# qm Quemao, isoform A in Drosophila melanogaster [Q9VS54]

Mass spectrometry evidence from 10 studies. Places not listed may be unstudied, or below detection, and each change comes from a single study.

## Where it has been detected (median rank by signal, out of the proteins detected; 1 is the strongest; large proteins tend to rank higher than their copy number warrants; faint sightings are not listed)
* head | no. 1700 of 5300 (3 studies, 1200 to 1700)
* midgut | no. 1000 of 1900 (2 studies, 920 to 1200)
* larva | no. 1800 of 5000 (1 study)
* S2R+ cells | no. 1900 of 4200 (1 study)
* prepupa | no. 2400 of 6900 (1 study)
* whole body | no. 2500 of 4900 (2 studies, 1500 to 3400)
* testis | no. 2700 of 5700 (1 study)

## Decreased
* salm knockdown vs wild type [indirect flight muscles of adult Drosophila melanogaster]: 2× (n=2)